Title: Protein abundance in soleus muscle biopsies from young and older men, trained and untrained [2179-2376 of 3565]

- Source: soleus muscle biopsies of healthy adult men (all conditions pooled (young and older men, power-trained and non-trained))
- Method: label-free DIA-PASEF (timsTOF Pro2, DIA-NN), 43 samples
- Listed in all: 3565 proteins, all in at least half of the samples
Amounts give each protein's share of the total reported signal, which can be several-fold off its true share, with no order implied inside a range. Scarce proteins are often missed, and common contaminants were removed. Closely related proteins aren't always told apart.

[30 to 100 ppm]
- ACOT11, Acyl-coenzyme A thioesterase 11 [Q8WXI4]
- CHID1, Chitinase domain-containing protein 1 [Q9BWS9]
- CLIC2, Chloride intracellular channel protein 2 [O15247]
- DBN1, Drebrin [Q16643]
- DDI2, Protein DDI1 homolog 2 [Q5TDH0]
- GLIPR2, Golgi-associated plant pathogenesis-related protein 1 [Q9H4G4]
- HOOK3, Protein Hook homolog 3 [Q86VS8]
- LSM12, Protein LSM12 [Q3MHD2]
- NDUFAF1, Complex I intermediate-associated protein 30, mitochondrial [Q9Y375]
- NT5DC3, 5'-nucleotidase domain-containing protein 3 [Q86UY8]
- PDCD5, Programmed cell death protein 5 [O14737]
- PRKAG2, 5'-AMP-activated protein kinase subunit gamma-2 [Q9UGJ0]
- PUF60, Poly(U)-binding-splicing factor PUF60 [Q9UHX1]
- RBM39, RNA-binding protein 39 [Q14498]
- SAMHD1, Deoxynucleoside triphosphate triphosphohydrolase SAMHD1 [Q9Y3Z3]
- SNRNP200, U5 small nuclear ribonucleoprotein 200 kDa helicase [O75643]
- SRSF6, Serine/arginine-rich splicing factor 6 [Q13247]
- SSR1, Translocon-associated protein subunit alpha [P43307]
- STT3A, Dolichyl-diphosphooligosaccharide--protein glycosyltransferase subunit STT3A [P46977]

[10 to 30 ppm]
- ABI3BP, Target of Nesh-SH3 [Q7Z7G0]
- ABRAXAS2, BRISC complex subunit Abraxas 2 [Q15018]
- ACE, Angiotensin-converting enzyme [P12821]
- AHCYL1, S-adenosylhomocysteine hydrolase-like protein 1 [O43865]
- ANK2, Ankyrin-2 [Q01484]
- AP1B1, AP-1 complex subunit beta-1 [Q10567]
- AP2M1, AP-2 complex subunit mu [Q96CW1]
- ARHGEF6, Rho guanine nucleotide exchange factor 6 [Q15052]
- ARMC1, Armadillo repeat-containing protein 1 [Q9NVT9]
- ARPC1B, Actin-related protein 2/3 complex subunit 1B [O15143]
- ARPC3, Actin-related protein 2/3 complex subunit 3 [O15145]
- ATP6V1D, V-type proton ATPase subunit D [Q9Y5K8]
- BABAM1, BRISC and BRCA1-A complex member 1 [Q9NWV8]
- BAK1, Bcl-2 homologous antagonist/killer [Q16611]
- BCLAF1, Bcl-2-associated transcription factor 1 [Q9NYF8]
- C1S, Complement C1s subcomponent [P09871]
- C5, Complement C5 [P01031]
- CAPN7, Calpain-7 [Q9Y6W3]
- CASP3, Caspase-3 [P42574]
- CBX3, Chromobox protein homolog 3 [Q13185]
- CD2AP, CD2-associated protein [Q9Y5K6]
- CDC34, Ubiquitin-conjugating enzyme E2 R1 [P49427]
- CFD, Complement factor D [P00746]
- CHDH, Choline dehydrogenase, mitochondrial [Q8NE62]
- CNN3, Calponin-3 [Q15417]
- COLGALT1, Procollagen galactosyltransferase 1 [Q8NBJ5]
- COMT, Catechol O-methyltransferase [P21964]
- COPG2, Coatomer subunit gamma-2 [Q9UBF2]
- COQ10B, Coenzyme Q-binding protein COQ10 homolog B, mitochondrial [Q9H8M1]
- CORO1A, Coronin-1A [P31146]
- CORO1C, Coronin-1C [Q9ULV4]
- CPTP, Ceramide-1-phosphate transfer protein [Q5TA50]
- CSK, Tyrosine-protein kinase CSK [P41240]
- CSNK1A1, Casein kinase I isoform alpha [P48729]
- CSNK2A1, Casein kinase II subunit alpha [P68400]
- CUTA, Protein CutA [O60888]
- CYB5A, Cytochrome b5 [P00167]
- DCAF7, DDB1- and CUL4-associated factor 7 [P61962]
- DCTN4, Dynactin subunit 4 [Q9UJW0]
- DCUN1D1, DCN1-like protein 1 [Q96GG9]
- DGUOK, Deoxyguanosine kinase, mitochondrial [Q16854]
- DHRS11, Dehydrogenase/reductase SDR family member 11 [Q6UWP2]
- DIABLO, Diablo IAP-binding mitochondrial protein [Q9NR28]
- DNAJB5, DnaJ homolog subfamily B member 5 [O75953]
- DNAJC7, DnaJ homolog subfamily C member 7 [Q99615]
- DPP7, Dipeptidyl peptidase 2 [Q9UHL4]
- DPP9, Dipeptidyl peptidase 9 [Q86TI2]
- DRG1, Developmentally-regulated GTP-binding protein 1 [Q9Y295]
- EFHD2, EF-hand domain-containing protein D2 [Q96C19]
- EIF2B4, Translation initiation factor eIF2B subunit delta [Q9UI10]
- EIF5B, Eukaryotic translation initiation factor 5B [O60841]
- ENPP1, Ectonucleotide pyrophosphatase/phosphodiesterase family member 1 [P22413]
- F12, Coagulation factor XII [P00748]
- FAF2, FAS-associated factor 2 [Q96CS3]
- FAM98A, Protein FAM98A [Q8NCA5]
- FILIP1, Filamin-A-interacting protein 1 [Q7Z7B0]
- FILIP1L, Filamin A-interacting protein 1-like [Q4L180]
- GALK1, Galactokinase [P51570]
- GBP1, Guanylate-binding protein 1 [P32455]
- GCAT, 2-amino-3-ketobutyrate coenzyme A ligase, mitochondrial [O75600]
- GGT5, Glutathione hydrolase 5 proenzyme [P36269]
- GIT2, ARF GTPase-activating protein GIT2 [Q14161]
- GLB1, Beta-galactosidase [P16278]
- GMPPB, Mannose-1-phosphate guanylyltransferase catalytic subunit beta [Q9Y5P6]
- GMPR2, GMP reductase 2 [Q9P2T1]
- GOLGB1, Golgin subfamily B member 1 [Q14789]
- GSDMA, Gasdermin-A [Q96QA5]
- GSK3A, Glycogen synthase kinase-3 alpha [P49840]
- GUF1, Translation factor GUF1, mitochondrial [Q8N442]
- HEBP1, Heme-binding protein 1 [Q9NRV9]
- HERC4, Probable E3 ubiquitin-protein ligase HERC4 [Q5GLZ8]
- HEXB, Beta-hexosaminidase subunit beta [P07686]
- HIF1AN, Hypoxia-inducible factor 1-alpha inhibitor [Q9NWT6]
- HMGN1, Non-histone chromosomal protein HMG-14 [P05114]
- HSPA12A, Heat shock 70 kDa protein 12A [O43301]
- ILKAP, Integrin-linked kinase-associated serine/threonine phosphatase 2C [Q9H0C8]
- INPP4B, Inositol polyphosphate 4-phosphatase type II [O15327]
- ITIH3, Inter-alpha-trypsin inhibitor heavy chain H3 [Q06033]
- ITPA, Inosine triphosphate pyrophosphatase [Q9BY32]
- KHSRP, Far upstream element-binding protein 2 [Q92945]
- KIAA1217, Sickle tail protein homolog [Q5T5P2]
- KLHL34, Kelch-like protein 34 [Q8N239]
- LARP1, La-related protein 1 [Q6PKG0]
- LGALS3BP, Galectin-3-binding protein [Q08380]
- LMOD1, Leiomodin-1 [P29536]
- LPCAT3, Lysophospholipid acyltransferase 5 [Q6P1A2]
- LRRFIP1, Leucine-rich repeat flightless-interacting protein 1 [Q32MZ4]
- LRRFIP2, Leucine-rich repeat flightless-interacting protein 2 [Q9Y608]
- LSMEM2, Leucine-rich single-pass membrane protein 2 [Q8N112]
- LXN, Latexin [Q9BS40]
- MAIP1, m-AAA protease-interacting protein 1, mitochondrial [Q8WWC4]
- MAP7D1, MAP7 domain-containing protein 1 [Q3KQU3]
- MAPKAPK2, MAP kinase-activated protein kinase 2 [P49137]
- MAPKAPK3, MAP kinase-activated protein kinase 3 [Q16644]
- MBLAC2, Acyl-coenzyme A thioesterase MBLAC2 [Q68D91]
- MICOS13, MICOS complex subunit MIC13 [Q5XKP0]
- MIPEP, Mitochondrial intermediate peptidase [Q99797]
- MMAA, Methylmalonic aciduria type A protein, mitochondrial [Q8IVH4]
- MRI1, Methylthioribose-1-phosphate isomerase [Q9BV20]
- MRPL13, Large ribosomal subunit protein uL13m [Q9BYD1]
- MRPL28, Large ribosomal subunit protein bL28m [Q13084]
- MRPL4, Large ribosomal subunit protein uL4m [Q9BYD3]
- MRPS21, Small ribosomal subunit protein bS21m [P82921]
- MRPS6, Small ribosomal subunit protein bS6m [P82932]
- MSRA, Mitochondrial peptide methionine sulfoxide reductase [Q9UJ68]
- MYH10, Myosin-10 [P35580]
- NBAS, NBAS subunit of NRZ tethering complex [A2RRP1]
- NCLN, BOS complex subunit NCLN [Q969V3]
- NDUFAF6, NADH dehydrogenase (ubiquinone) complex I, assembly factor 6 [Q330K2]
- NHERF2, Na(+)/H(+) exchange regulatory cofactor NHE-RF2 [Q15599]
- NT5DC1, 5'-nucleotidase domain-containing protein 1 [Q5TFE4]
- OXSM, 3-oxoacyl-[acyl-carrier-protein] synthase, mitochondrial [Q9NWU1]
- P4HA1, Prolyl 4-hydroxylase subunit alpha-1 [P13674]
- PAK1, Serine/threonine-protein kinase PAK 1 [Q13153]
- PALM2AKAP2, PALM2-AKAP2 fusion protein [Q9Y2D5]
- PBDC1, Protein PBDC1 [Q9BVG4]
- PCMTD1, Protein-L-isoaspartate O-methyltransferase domain-containing protein 1 [Q96MG8]
- PCNA, Proliferating cell nuclear antigen [P12004]
- PGGT1B, Geranylgeranyl transferase type-1 subunit beta [P53609]
- PGLS, 6-phosphogluconolactonase [O95336]
- PGRMC1, Membrane-associated progesterone receptor component 1 [O00264]
- PICALM, Phosphatidylinositol-binding clathrin assembly protein [Q13492]
- PIGS, GPI-anchor transamidase component PIGS [Q96S52]
- PLA2G4C, Cytosolic phospholipase A2 gamma [Q9UP65]
- PLCL1, Inactive phospholipase C-like protein 1 [Q15111]
- PNN, Pinin [Q9H307]
- POR, NADPH--cytochrome P450 reductase [P16435]
- PPP2R5A, Serine/threonine-protein phosphatase 2A 56 kDa regulatory subunit alpha isoform [Q15172]
- PPTC7, Protein phosphatase PTC7 homolog [Q8NI37]
- PSMD14, 26S proteasome non-ATPase regulatory subunit 14 [O00487]
- PTBP1, Polypyrimidine tract-binding protein 1 [P26599]
- PTPMT1, Phosphatidylglycerophosphatase and protein-tyrosine phosphatase 1 [Q8WUK0]
- PTPN1, Tyrosine-protein phosphatase non-receptor type 1 [P18031]
- RAB24, Ras-related protein Rab-24 [Q969Q5]
- RABEP1, Rab GTPase-binding effector protein 1 [Q15276]
- RABL3, Rab-like protein 3 [Q5HYI8]
- RBKS, Ribokinase [Q9H477]
- RETREG3, Reticulophagy regulator 3 [Q86VR2]
- RIDA, 2-iminobutanoate/2-iminopropanoate deaminase [P52758]
- RO60, RNA-binding protein RO60 [P10155]
- SACM1L, Phosphatidylinositol-3-phosphatase SAC1 [Q9NTJ5]
- SAFB, Scaffold attachment factor B1 [Q15424]
- SART3, Spliceosome associated factor 3, U4/U6 recycling protein [Q15020]
- SCO2, Protein SCO2 homolog, mitochondrial [O43819]
- SDC2, Syndecan-2 [P34741]
- SERPINA5, Plasma serine protease inhibitor [P05154]
- SERPINA7, Thyroxine-binding globulin [P05543]
- SF3A2, Splicing factor 3A subunit 2 [Q15428]
- SKIC2, Superkiller complex protein 2 [Q15477]
- SKIC3, Superkiller complex protein 3 [Q6PGP7]
- SLC1A4, Neutral amino acid transporter A [P43007]
- SMPX, Small muscular protein [Q9UHP9]
- SMYD2, N-lysine methyltransferase SMYD2 [Q9NRG4]
- SNAP23, Synaptosomal-associated protein 23 [O00161]
- SPAG9, C-Jun-amino-terminal kinase-interacting protein 4 [O60271]
- SPCS3, Signal peptidase complex subunit 3 [P61009]
- SRPRA, Signal recognition particle receptor subunit alpha [P08240]
- SRRM1, Serine/arginine repetitive matrix protein 1 [Q8IYB3]
- SRSF4, Serine/arginine-rich splicing factor 4 [Q08170]
- SSR4, Translocon-associated protein subunit delta [P51571]
- TAB1, TGF-beta-activated kinase 1 and MAP3K7-binding protein 1 [Q15750]
- TAPT1, Transmembrane anterior posterior transformation protein 1 homolog [Q6NXT6]
- TBC1D4, TBC1 domain family member 4 [O60343]
- TIMMDC1, Complex I assembly factor TIMMDC1, mitochondrial [Q9NPL8]
- TMEM177, Transmembrane protein 177 [Q53S58]
- TOMM34, Mitochondrial import receptor subunit TOM34 [Q15785]
- TYMP, Thymidine phosphorylase [P19971]
- UBA5, Ubiquitin-like modifier-activating enzyme 5 [Q9GZZ9]
- UBE2G1, Ubiquitin-conjugating enzyme E2 G1 [P62253]
- UBE2O, (E3-independent) E2 ubiquitin-conjugating enzyme [Q9C0C9]
- UBE3C, Ubiquitin-protein ligase E3C [Q15386]
- UROD, Uroporphyrinogen decarboxylase [P06132]
- VWA1, von Willebrand factor A domain-containing protein 1 [Q6PCB0]
- WASHC5, WASH complex subunit 5 [Q12768]
- WBP2, WW domain-binding protein 2 [Q969T9]
- WDR82, WD repeat-containing protein 82 [Q6UXN9]
- ZBTB8OS, Protein archease [Q8IWT0]
- ZG16B, Pancreatic adenocarcinoma up-regulated factor [Q96DA0]
- ZYX, Zyxin [Q15942]